**RBM45 protein (RBM45), Bos taurus [Q3MHF0]**

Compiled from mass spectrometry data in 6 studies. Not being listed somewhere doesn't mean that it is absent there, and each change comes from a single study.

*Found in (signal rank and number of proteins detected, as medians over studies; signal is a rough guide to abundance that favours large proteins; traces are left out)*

myoblasts — rank 1300 of 4800 (1 study)
granulosa cells — rank 1800 of 4100 (1 study)
MDBK cells — rank 1600 of 3100 (1 study)
blastocyst — rank 1300 of 2000 (1 study)
MDBK cells (Bos taurus with Caprine alphaherpesvirus 1) — rank 1700 of 3100 (1 study)
arcuate nucleus — rank 2500 of 4300 (1 study)
kidney — rank 3600 of 5200 (1 study)

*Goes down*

conventional differentiation medium vs undifferentiated myoblasts in myoblast medium, in primary bovine myoblast lines derived from skeletal muscle and expanded in culture: 1.5× (n=2)